# G3bp2 Ras GTPase-activating protein-binding protein 2 in Mus musculus [P97379] (entries 1 to 222 of 444)

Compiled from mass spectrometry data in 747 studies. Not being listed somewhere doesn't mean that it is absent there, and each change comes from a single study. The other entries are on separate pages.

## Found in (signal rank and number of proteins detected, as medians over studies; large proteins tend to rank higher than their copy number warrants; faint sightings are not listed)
- pancreatic epithelial cells	rank 130 of 5400 (1 study)
- posterior presomitic mesoderm	rank 350 of 7400 (1 study)
- anterior presomitic mesoderm	rank 370 of 7500 (1 study)
- somites	rank 390 of 7500 (1 study)
- small cell lung cancer cells	rank 360 of 5700 (1 study)
- lung adenocarcinoma cells	rank 370 of 5500 (1 study)
- cultured hippocampal neurons	rank 350 of 4400 (1 study)
- oocytes	rank 240 of 2000 (7 studies, 130 to 710)
- embryonic cerebral cortex	rank 430 of 6200 (2 studies, 310 to 550)
- Hoxb8 progenitor cells	rank 380 of 4800 (1 study)
- dorsal root ganglion	rank 490 of 7900 (3 studies, 370 to 630)
- embryonic stem cells	rank 400 of 4900 (26 studies, middle half 300 to 460)
- mIMCD-3 cells	rank 430 of 5100 (2 studies, 200 to 650)
- blastocyst	rank 400 of 4200 (5 studies, 140 to 810)
- pluripotent stem cells	rank 530 of 7000 (1 study)
- CGR8 cells	rank 500 of 6000 (1 study)
- orthotopic ovarian tumor	rank 200 of 930 (1 study)
- germinal vesicle oocytes	rank 410 of 3800 (2 studies, 380 to 440)
- E0771 cells	rank 560 of 6000 (1 study)
- cardiac endothelial cells	rank 340 of 2100 (1 study)
- spermatogonia	rank 580 of 5900 (2 studies, 520 to 630)
- neocortex	rank 540 of 5100 (1 study)
- blood progenitor cells	rank 690 of 8300 (1 study)
- kidney medullary cells	rank 500 of 4200 (1 study)
- oocytes and preimplantation embryos	rank 390 of 2600 (1 study)
- forebrain excitatory neurons	rank 530 of 4700 (1 study)
- head	rank 600 of 5800 (1 study)
- MII oocytes	rank 490 of 3800 (4 studies, 350 to 1100)
- MutuDC cells	rank 640 of 6400 (1 study)
- embryo	rank 590 of 5400 (2 studies, 560 to 620)
- primary neurons	rank 570 of 5000 (2 studies, 370 to 770)
- induced regulatory T cells	rank 500 of 3800 (1 study)
- gastruloids	rank 580 of 5000 (1 study)
- CLU177 cells	rank 540 of 4100 (1 study)
- ileum	rank 650 of 6100 (1 study)
- proximal colon	rank 650 of 5900 (1 study)
- MEF cells	rank 600 of 5100 (1 study)
- bone marrow inflammatory monocytes	rank 700 of 6700 (1 study)
- cortical neurons (Mus musculus with West Nile virus)	rank 600 of 4800 (1 study)
- spermatocytes	rank 730 of 7000 (1 study)
- mini-oocytes	rank 680 of 6000 (1 study)
- distal colon	rank 680 of 6000 (1 study)
- hippocampal CA pyramidal cell layer	rank 550 of 3800 (1 study)
- pericytes	rank 650 of 5000 (1 study)
- BMA3.1A7 cells	rank 690 of 5500 (1 study)
- cortical neurons	rank 670 of 5200 (8 studies, middle half 500 to 730)
- RIL-175 cells	rank 420 of 1900 (1 study)
- prefrontal cortex	rank 730 of 5600 (4 studies, 490 to 900)
- immortalized macrophages	rank 440 of 1900 (1 study)
- retinal progenitor cells	rank 700 of 4700 (1 study)
- thalamus	rank 960 of 8800 (1 study)
- 1-cell embryo	rank 460 of 2000 (2 studies, 430 to 500)
- C2C12 cells	rank 820 of 6100 (2 studies, 610 to 1000)
- Renca cells	rank 320 of 920 (1 study)
- AML cells	rank 810 of 5600 (1 study)
- hippocampal neurons	rank 940 of 7300 (2 studies, 740 to 1100)
- dentate gyrus granule cell layer	rank 670 of 3700 (1 study)
- metaphase II oocytes	rank 450 of 1600 (1 study)
- Pfa1 cells	rank 710 of 4100 (1 study)
- neuroblastoma tumor	rank 1000 of 8200 (2 studies, 990 to 1000)
- neural progenitor cells	rank 550 of 2400 (3 studies, 520 to 550)
- thymus	rank 1000 of 7800 (3 studies, 990 to 1600)
- hippocampal graft (Homo sapiens with Mus musculus)	rank 1000 of 7600 (1 study)
- embryo head	rank 1000 of 7400 (1 study)
- KP-1 cells	rank 710 of 3600 (1 study)
- fibroblasts	rank 950 of 6400 (2 studies, 640 to 1300)
- full-grown oocytes	rank 680 of 3200 (2 studies, 280 to 1100)
- LM3 cells	rank 930 of 5800 (1 study)
- cytotoxic T cells	rank 1000 of 6600 (5 studies, 820 to 1400)
- immortalized bone marrow-derived macrophages	rank 830 of 4400 (5 studies, 340 to 1100)
- lens	rank 700 of 3100 (2 studies, 630 to 760)
- Th2 cells	rank 1100 of 7200 (2 studies, 630 to 1500)
- neural retina	rank 1000 of 6200 (2 studies, 980 to 1000)
- spinal cord neural stem cells	rank 930 of 5400 (1 study)
- renal proximal tubule cells	rank 580 of 2000 (1 study)
- activated CD4+ T cells	rank 880 of 4600 (2 studies, 600 to 1200)
- primary myoblasts	rank 930 of 5000 (2 studies)
- RAW264.7 cells (Mus musculus with Streptococcus suis)	rank 700 of 2800 (1 study)
- late 1-cell embryo	rank 960 of 5200 (2 studies, 700 to 1200)
- Ba/F3 cells	rank 940 of 4900 (3 studies, 750 to 1200)
- T-cell blasts	rank 860 of 4100 (1 study)
- motor cortex	rank 620 of 2100 (1 study)
- cortical cultures	rank 720 of 2700 (2 studies, 580 to 860)
- lung tumor-derived cells	rank 600 of 1800 (1 study)
- leukemia stem cells	rank 1100 of 6100 (2 studies, 680 to 1500)
- tenocytes	rank 1100 of 6200 (1 study)
- cortical cultures (Mus musculus with Human alphaherpesvirus 1)	rank 920 of 4100 (1 study)
- retina	rank 800 of 3100 (15 studies, middle half 560 to 1100)
- cerebral cortex	rank 1000 of 4800 (14 studies, middle half 690 to 1100)
- embryonic fibroblasts	rank 1000 of 4700 (25 studies, middle half 850 to 1200)
- IMG microglial cells	rank 1300 of 7700 (2 studies, 1100 to 1500)
- striatum	rank 1100 of 5400 (8 studies, middle half 890 to 1300)
- Neuro-2a cells	rank 1100 of 5200 (4 studies, 1000 to 1100)
- morula	rank 760 of 2400 (4 studies, 410 to 1200)
- spinal cord macrophages	rank 1400 of 8400 (1 study)
- Hoxb8-FL cells	rank 790 of 2600 (1 study)
- ventral tegmental area	rank 880 of 3200 (1 study)
- neural stem cells	rank 920 of 3600 (4 studies, 400 to 1100)
- tendon	rank 940 of 3600 (1 study)
- muscle-tendon junction	rank 920 of 3400 (1 study)
- NIH-3T3 cells	rank 1100 of 4900 (7 studies, 840 to 1600)
- CD8+ T cells	rank 1200 of 6100 (14 studies, middle half 840 to 1900)
- CT26 cells	rank 740 of 2100 (1 study)
- peritoneal mast cells	rank 1100 of 4700 (1 study)
- Hoxb8-derived macrophages	rank 1200 of 5100 (2 studies, 1100 to 1200)
- NSC-34 cells	rank 1300 of 6300 (1 study)
- cardiac outflow tract	rank 1300 of 6200 (1 study)
- hippocampus	rank 1100 of 4200 (45 studies, middle half 870 to 1300)
- iKras PDAC cells	rank 1200 of 5100 (1 study)
- olfactory bulb	rank 990 of 3600 (3 studies, 610 to 1300)
- bEnd.3 cells	rank 1200 of 5300 (2 studies, 720 to 1700)
- frontal cortex	rank 1200 of 5400 (2 studies, 530 to 1900)
- AML12 cells	rank 1000 of 3900 (2 studies, 850 to 1200)
- pancreatic cancer cells	rank 1400 of 7100 (1 study)
- intestinal organoids	rank 1200 of 4600 (3 studies, 1100 to 1500)
- Y1 cells	rank 1000 of 3400 (1 study)
- liver sinusoidal endothelial cells	rank 1400 of 6500 (1 study)
- brown adipose tissue	rank 1200 of 4600 (7 studies, 830 to 2500)
- testis	rank 1300 of 5500 (8 studies, middle half 820 to 1700)
- 2-cell embryo	rank 740 of 1800 (2 studies, 680 to 810)
- J774A.1 cells	rank 1300 of 5900 (1 study)
- BV-2 cells	rank 1300 of 6000 (5 studies, 580 to 1700)
- lineage-negative bone marrow cells	rank 1100 of 4000 (1 study)
- brain	rank 1200 of 4700 (44 studies, middle half 910 to 1500)
- GT1-7 cells	rank 1100 of 3700 (1 study)
- cortical projection neurons	rank 680 of 1400 (1 study)
- jejunum	rank 1500 of 6700 (2 studies, 1100 to 1900)
- podocytes	rank 1300 of 5500 (2 studies, 940 to 1700)
- round spermatids	rank 1400 of 6100 (2 studies, 1100 to 1700)
- granulosa cells	rank 1000 of 3200 (1 study)
- cultured microglia	rank 1500 of 7000 (1 study)
- ML-1 cells	rank 1500 of 7000 (1 study)
- forebrain	rank 1300 of 4700 (2 studies, 700 to 1800)
- KPK cells	rank 1100 of 3700 (1 study)
- abscess interface (Mus musculus with Staphylococcus aureus)	rank 870 of 2200 (1 study)
- bone marrow-derived macrophages	rank 1200 of 4300 (12 studies, middle half 1100 to 1500)
- 8-cell embryo	rank 810 of 1900 (4 studies, 650 to 1100)
- bone marrow	rank 1500 of 6200 (3 studies, 870 to 2800)
- pancreatic cancer organoids	rank 1300 of 5100 (1 study)
- natural killer cells	rank 1300 of 4600 (2 studies, 1200 to 1300)
- RAW264.7 cells	rank 1300 of 5100 (4 studies, 980 to 1600)
- brainstem	rank 1300 of 5000 (2 studies, 1100 to 1600)
- midbrain	rank 1300 of 5100 (1 study)
- late 2-cell embryo	rank 1400 of 5200 (2 studies, 1200 to 1600)
- cerebellum	rank 1100 of 3600 (11 studies, middle half 760 to 1200)
- intestine	rank 1700 of 7600 (3 studies, 1000 to 2000)
- hypothalamus	rank 1200 of 3900 (7 studies, 760 to 1800)
- circle of Willis	rank 1200 of 4000 (1 study)
- cortex	rank 1100 of 3400 (4 studies, 840 to 4100)
- liver endothelial cells	rank 1200 of 4100 (1 study)
- 4-cell embryo	rank 870 of 2000 (3 studies, 650 to 1200)
- sublingual gland	rank 1200 of 3900 (1 study)
- pancreatic islets	rank 1500 of 5700 (6 studies, 1200 to 2200)
- CD4+ T cells	rank 1600 of 7100 (7 studies, 1200 to 2000)
- hepatocytes	rank 1200 of 3900 (5 studies, 820 to 1900)
- TtT/GF cells	rank 870 of 2000 (1 study)
- Paneth cells (Mus musculus with Salmonella enterica)	rank 1300 of 4600 (1 study)
- pre-B cells	rank 1100 of 3000 (2 studies, 760 to 1400)
- astrocytes	rank 1700 of 6800 (2 studies, 1300 to 2000)
- glomeruli	rank 2000 of 9700 (1 study)
- activated B cells	rank 1800 of 7800 (2 studies, 1200 to 2300)
- T cells	rank 1600 of 6100 (3 studies, 570 to 1800)
- cortico-hippocampal neurons	rank 1200 of 3800 (1 study)
- Pfa1 embryonic fibroblasts	rank 890 of 1900 (1 study)
- Paneth cells	rank 1400 of 4600 (1 study)
- cortical astrocytes	rank 1700 of 6500 (1 study)
- NCU10K cells	rank 1200 of 3600 (1 study)
- macrophages	rank 1500 of 5500 (2 studies, 1400 to 1700)
- microglia	rank 1600 of 6000 (9 studies, middle half 1600 to 2100)
- kidney tubules	rank 1600 of 6100 (2 studies, 1500 to 1700)
- medial prefrontal cortex	rank 1000 of 2400 (1 study)
- lymph node fibroblastic reticular cells	rank 1100 of 2800 (1 study)
- N9 microglia	rank 1700 of 6300 (1 study)
- colon epithelium (Mus musculus with Citrobacter rodentium)	rank 1700 of 6300 (1 study)
- mast cells	rank 1700 of 6600 (1 study)
- pancreas	rank 1800 of 7000 (3 studies, 1700 to 2100)
- mammary tumor cells	rank 1100 of 2800 (2 studies, 700 to 1500)
- tail tendon	rank 1000 of 2300 (1 study)
- lung tumor	rank 1500 of 5000 (2 studies, 1000 to 2000)
- lung fibroblasts	rank 1800 of 7100 (1 study)
- large intestine	rank 1800 of 7300 (1 study)
- peritoneal exudate cells	rank 1500 of 4700 (1 study)
- liver	rank 1500 of 4800 (85 studies, middle half 1100 to 1800)
- bone marrow pro/pre-B cells	rank 1400 of 4200 (1 study)
- bone marrow monocytes	rank 1400 of 4100 (1 study)
- naive CD8+ T cells	rank 1500 of 4700 (2 studies, 890 to 2100)
- spinal cord	rank 1300 of 3400 (4 studies, 1100 to 1700)
- thoracic aorta	rank 2000 of 7900 (1 study)
- hematopoietic progenitor cells	rank 1800 of 6600 (1 study)
- primary hepatocytes	rank 1600 of 4900 (2 studies, 1300 to 1800)
- corpus callosum	rank 1600 of 5100 (2 studies)
- cecum	rank 1400 of 4200 (1 study)
- EpH4 cells	rank 950 of 1800 (1 study)
- colon absorptive progenitor cells	rank 910 of 1600 (1 study)
- cortical GFP-negative cells	rank 1400 of 3900 (2 studies, 790 to 2000)
- kidney abscess (Mus musculus with Staphylococcus aureus)	rank 1000 of 2100 (1 study)
- gonadal adipose tissue	rank 1800 of 6400 (1 study)
- Hoxb8-derived neutrophils	rank 1400 of 3900 (1 study)
- LSK hematopoietic stem and progenitor cells	rank 890 of 1500 (1 study)
- hematopoietic stem cells	rank 1600 of 5100 (2 studies, 900 to 2400)
- type II pneumocytes	rank 930 of 1600 (1 study)
- dentate gyrus	rank 1400 of 3800 (2 studies, 680 to 2200)
- spleen T cells	rank 1300 of 3300 (1 study)
- MPC3 cells	rank 1200 of 2500 (1 study)
- adipose tissue	rank 1900 of 6500 (1 study)
- epididymal white adipose tissue	rank 1600 of 4600 (4 studies, 820 to 1800)
- bone marrow-derived dendritic cells	rank 1300 of 3200 (1 study)
- activated splenocytes	rank 1700 of 5000 (1 study)
- cortical thymic epithelial cells	rank 1300 of 2900 (1 study)
- stomach	rank 2100 of 7700 (3 studies, 1900 to 2300)
- left ventricle	rank 1700 of 4900 (4 studies, 980 to 3100)
- right atrium	rank 1800 of 5500 (2 studies)
- colon epithelial cells	rank 1600 of 4700 (5 studies, 590 to 2000)
- spleen	rank 1900 of 6600 (11 studies, middle half 1800 to 2300)
- Purkinje cells	rank 1200 of 2600 (1 study)
- LLC cells	rank 1800 of 5500 (1 study)
- glomerular endothelial cells	rank 1500 of 4000 (1 study)
- lung	rank 1800 of 5800 (17 studies, middle half 1500 to 2600)
- reprogrammed hepatocytes	rank 1500 of 3800 (1 study)
- peritoneal macrophages	rank 2000 of 6800 (1 study)
- osteoclasts	rank 1400 of 3400 (1 study)
- hepatoma cells	rank 2200 of 8600 (1 study)